Title: Chlorocebus sabaeus RPS24 40S ribosomal protein S24 [A0A0D9RAB6]

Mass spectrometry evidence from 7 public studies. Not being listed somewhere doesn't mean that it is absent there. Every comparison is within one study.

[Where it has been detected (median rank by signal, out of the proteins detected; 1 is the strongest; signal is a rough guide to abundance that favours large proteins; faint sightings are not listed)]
- COS-7 cells	#180 of 7900 (1 study)
- Vero E6 cells (Chlorocebus sabaeus with Severe acute respiratory syndrome coronavirus 2)	#560 of 2900 (6 studies, 400 to 1000)
- Vero E6 cells	#1600 of 5100 (2 studies, 1100 to 2000)